# DEPDC1B, DEP domain-containing protein 1B, Homo sapiens [Q8WUY9]

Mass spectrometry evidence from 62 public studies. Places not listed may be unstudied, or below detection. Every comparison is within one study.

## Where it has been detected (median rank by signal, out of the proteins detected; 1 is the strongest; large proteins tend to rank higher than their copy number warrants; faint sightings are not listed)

  high-grade glioma | rank 300 of 4600 (1 study)
  Jurkat cells | rank 4000 of 7700 (1 study)
  NCI-H660 cells | rank 4500 of 9500 (1 study)
  Flp-In T-REx 293 cells | rank 4400 of 8300 (1 study)
  HEK293 cells | rank 4600 of 8700 (1 study)
  blastocyst | rank 3900 of 5800 (1 study)
  induced pluripotent stem cells | rank 4700 of 7900 (8 studies, middle half 4300 to 5200)
  HAP1 cells | rank 4500 of 7200 (3 studies, 4100 to 5900)
  embryoid bodies | rank 5200 of 9500 (1 study)
  OVCAR-3 cells | rank 4600 of 7300 (1 study)
  embryonic stem cells | rank 5400 of 8900 (3 studies, 4600 to 5800)
  HEK293 Flp-In cells | rank 5300 of 8400 (1 study)
  WM239A cells | rank 4900 of 7200 (1 study)
  KBM-7 cells | rank 5100 of 7500 (1 study)
  Flp-In 293 cells | rank 5200 of 7700 (1 study)
  D283 Med cells | rank 6000 of 9600 (1 study)
  T-REx-293 cells | rank 6200 of 8900 (1 study)
  Huh7 cells | rank 6900 of 10000 (2 studies, 6300 to 7400)

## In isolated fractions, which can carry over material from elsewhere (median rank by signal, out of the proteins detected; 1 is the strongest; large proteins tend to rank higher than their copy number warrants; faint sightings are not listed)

  Jurkat cells, extracellular vesicles | rank 1300 of 4600 (1 study)

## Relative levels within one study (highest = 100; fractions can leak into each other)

  BT-549 cells 100, HCC1954 cells 87, HCC1937 cells 76, HCC1569 cells 60, down to MCF7 cells 46
  CAL-51 cells 100, SUM149PT cells 64, HCC1143 cells 54, MDA-MB-157 cells 52, down to T47D cells 35
  BT-549 cells 100, MDA-MB-231 cells 59, MDA-MB-468 cells 52, HCC1599 cells 51, down to SUM185PE cells 39
  697 cells 100, MHH-CALL-2 cells 81, A3 cells 79, CCRF-CEM cells 79, down to ALL-PO cells 29

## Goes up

  crude chromatin fraction of human HEK293 cells | heat shock vs control | 2.1x (n=3)
  crude chromatin fraction of human HEK293 cells | heat shock followed by recovery vs control | 2.5x (n=3)
  human iPSC-derived cells carrying doxycycline-inducible NGN2, cultured feeder-free | day 14 of neuronal induction vs undifferentiated iPSCs | 3.2x (n=3)
  human induced pluripotent stem cells 201B7 vs human dermal fibroblasts HDF1388 in culture | iPSC 201B7 vs parental dermal fibroblasts | quantified only in iPSC (n=3)
  early-stage non-small cell lung cancer tumours | squamous cell carcinoma vs adenocarcinoma | 1.7x (n=32)
  early-stage non-small cell lung cancer tumours | large cell carcinoma vs adenocarcinoma | 1.7x (n=22)
  early-stage non-small cell lung cancer tumours | large cell neuroendocrine carcinoma vs adenocarcinoma | 3x (n=10)

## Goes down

  human A431 epidermoid carcinoma cells | gefitinib (48 h) vs untreated, both with control siRNA | 1.4x (n=3)
  human Calu-3 lung adenocarcinoma cells | ancestral SARS-CoV-2 (7 days) vs UV-inactivated ancestral virus | 1.4x (n=3)
  human Calu-3 lung adenocarcinoma cells | ancestral SARS-CoV-2 (7 days) vs not infected | 1.3x (n=3)
  human Calu-3 lung adenocarcinoma cells | alpha variant SARS-CoV-2 (7 days) vs not infected | 1.3x (n=3)
  10-week cortical organoids differentiated from human induced pluripotent stem cells vs human induced pluripotent stem cells (UCLiOO017-A-1 line) | cortical organoids (IDMA medium) vs undifferentiated iPSCs | quantified only in iPSC (n=3)
  FACS-sorted erythroid cells from in vitro differentiation of human CD34+ hematopoietic stem and progenitor cells | orthochromatic stage vs polychromatophilic stage | 2.7x (n=4)
  human HEK293 cells | ATP5F1B knockout vs wild type | 1.5x (n=3)
  induced hepatocytes differentiated from human iPSCs in culture vs human induced pluripotent stem cells | induced hepatocytes vs iPSCs, both control | quantified only in iPSC control (n=5)
  human hiPSC-derived Ngn2-induced neurons vs human hiPSCs | Ngn2-induced neurons (18 days) vs hiPSCs | 2.7x (n=2)
  H9 human embryonic stem cells differentiating into induced neurons by NGN2 induction | day 1 vs day 0 of neuronal differentiation | 1.5x (n=2)
  H9 human embryonic stem cells differentiating into induced neurons by NGN2 induction | day 2 vs day 0 of neuronal differentiation | 1.9x (n=2)
  H9 human embryonic stem cells differentiating into induced neurons by NGN2 induction | day 4 vs day 0 of neuronal differentiation | 3.7x (n=2)
  H9 human embryonic stem cells differentiating into induced neurons by NGN2 induction | day 6 vs day 0 of neuronal differentiation | 3.5x (n=2); this study has 3 more such comparisons
  human iPSC-derived endothelial cells vs human induced pluripotent stem cells | iPSC-derived endothelial cells (day 21) vs undifferentiated iPSCs | quantified only in iPSC (n=3)
  human induced pluripotent stem cells differentiated into keratinocytes in culture | day 17 of differentiation vs day 0 | 7.2x (n=5)
  human KOLF2.1J iPSCs differentiated into neurons in culture | day 3 of neuronal differentiation vs undifferentiated iPSCs | 1.8x (n=5)
  human KOLF2.1J iPSCs differentiated into neurons in culture | day 10 of neuronal differentiation vs undifferentiated iPSCs | quantified only in day 0 (n=5)
  human KOLF2.1J iPSCs differentiated into neurons in culture | day 28 of neuronal differentiation vs undifferentiated iPSCs | quantified only in day 0 (n=5)
  lysosomes isolated by Lyso-IP from human K562 CRISPRi cells (total lysosomal extract) | ATP6V1E1 knockdown vs non-targeting control | 1.9x (n=3)
  human NCI-H1944 lung adenocarcinoma cells | IFN-γ (24 h) vs no IFN-γ, both with negative control siRNA | 1.5x (n=3)
  human NCI-H1944 lung adenocarcinoma cells | IFN-γ (48 h) vs no IFN-γ, both with negative control siRNA | 1.6x (n=3)
  human NCI-H1944 lung adenocarcinoma cells | IFN-γ (24 h) vs no IFN-γ, both with PTP4A1 siRNA | 1.6x (n=3)
  human NCI-H1944 lung adenocarcinoma cells | IFN-γ (48 h) vs no IFN-γ, both with PTP4A1 siRNA | 1.9x (n=3)
  human OMM2.5 uveal melanoma cells expressing Cas9 with a doxycycline-inducible CDS2 sgRNA | doxycycline-induced CDS2 knockout vs DMSO vehicle | 3.1x (n=3)
  human naive pluripotent stem cells differentiated in 2D culture toward trophectoderm | 2% DMSO vs N2B27 medium without DMSO | 1.5x

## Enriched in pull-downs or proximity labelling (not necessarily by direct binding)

  PhastID proximity-labeling streptavidin pull-downs from human A549 cells | wild-type KRAS PhastID pull-down vs no-bait control | quantified only in KRAS WT bait (n=3)
  PhastID proximity-labeling streptavidin pull-downs from human A549 cells | KRAS G12C PhastID pull-down vs no-bait control | quantified only in KRAS G12C bait (n=3)
  streptavidin pull-downs of biotinylated proteins from CD9-knockout human A549 lung epithelial cells | CD9-TurboID vs cytosolic TurboID, 30 min biotin | quantified only in CD9 uninfected 30 min (n=3)
  streptavidin pull-downs of biotinylated proteins from CD9-knockout human A549 lung epithelial cells | CD9-TurboID vs cytosolic TurboID, 60 min biotin | quantified only in CD9 uninfected 60 min (n=3)
  streptavidin pull-downs of biotinylated proteins from CD9-knockout human A549 lung epithelial cells | CD9-TurboID vs cytosolic TurboID, 240 min biotin | quantified only in CD9 uninfected 240 min (n=3)
  BirA*-FLAG bait BioID streptavidin pull-downs from human Flp-In T-REx 293 cells | Kir2.1 wild-type BioID vs transmembrane control BioID | 34x (n=3)
  BirA*-FLAG bait BioID streptavidin pull-downs from human Flp-In T-REx 293 cells | Kir2.1 Δ314-315 mutant BioID vs transmembrane control BioID | 6.5x (n=3)
  anti-FLAG pull-downs from human Flp-In T-REx HEK293 cells inducibly expressing V5-FLAG-tagged GCase or empty vector | wild-type GCase pull-down vs empty vector control | 3.9x (n=2)
  anti-FLAG pull-downs from human Flp-In T-REx HEK293 cells inducibly expressing V5-FLAG-tagged GCase or empty vector | E326K GCase pull-down vs empty vector control | 4.1x (n=2)
  anti-FLAG pull-downs from human Flp-In T-REx HEK293 cells inducibly expressing V5-FLAG-tagged GCase or empty vector | L444P GCase pull-down vs empty vector control | 4x (n=2)
  streptavidin pull-downs from human Flp-In T-REx HEK293 cells expressing BirA* fusion proteins, treated with tetracycline and biotin | EPHB6-BirA*-FLAG pull-down vs YFP-BirA*-FLAG control | 7.8x (n=3)
  streptavidin pull-downs of miniTurbo proximity labelling in human Flp-In T-REx 293 cells | LYN-miniTurbo pull-down vs GFP-miniTurbo, both DMSO | 8.5x (n=3)
  GFP-Trap pull-downs from human HEK293 cells overexpressing EGFP-tagged constructs | EGFP-MAST1 truncation mast27 pull-down vs EGFP alone | quantified only in MAST1 trunc 27 (n=3)
  GFP-Trap pull-downs from human HEK293 cells overexpressing EGFP-tagged constructs | EGFP-MAST1 truncation mast116 pull-down vs EGFP alone | quantified only in MAST1 trunc 116 (n=3)
  GFP-Trap pull-downs from human HEK293 cells overexpressing EGFP-tagged constructs | EGFP-MAST1 truncation mast168 pull-down vs EGFP alone | quantified only in MAST1 trunc 168 (n=3)
  streptavidin pull-downs from human HEK293 T-REx cells expressing BirA*-FLAG fusions, induced with tetracycline and treated with biotin | EPHA2-BirA*-FLAG BioID vs YFP-BirA*-FLAG control | 9.5x (n=3)
  streptavidin pull-downs with biotinylated monobodies from human K562 cell lysate | AS25 monobody pull-down vs HA4 Y87A control monobody pull-down | quantified only in AS25 (n=3)
  streptavidin pull-downs with biotinylated monobodies from human K562 cell lysate | D-DAM21 pull-down vs L-DAM21 pull-down | 4.2x (n=3)

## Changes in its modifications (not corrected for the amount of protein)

  S160 phosphorylation (Q8WUY9): human 5637 bladder cancer cells | hypoxia and glucose deprivation vs normoxia and glucose-replete | 2x lower (n=3)
  S160 phosphorylation (Q8WUY9): human Jurkat T cells | activation for 6 h vs unstimulated | 2x lower (n=3)
  S160 phosphorylation (Q8WUY9): human Jurkat T cells | activation for 18 h vs unstimulated | 1.9x higher (n=3)
  S160 phosphorylation (Q8WUY9): human pancreatic ductal adenocarcinoma cells | copanlisib plus subasumstat (24 h) vs vehicle control (24 h) | 1.8x lower (n=3)
  S427 phosphorylation (Q8WUY9): human ML-1 cells | 10% serum (10 min) vs untreated | 3.8x lower (n=4)
  S436 phosphorylation (Q8WUY9): human retinal pigment epithelial cells | okadaic acid vs untreated | 1.5x higher (n=3)
  S436 phosphorylation (Q8WUY9): human pluripotent stem cells differentiating into cerebral organoids | 4 days vs 0 min of differentiation | 1.5x lower (n=4)
  S436 phosphorylation (Q8WUY9): human pluripotent stem cells differentiating into cerebral organoids | 8 days vs 0 min of differentiation | 1.7x lower (n=4)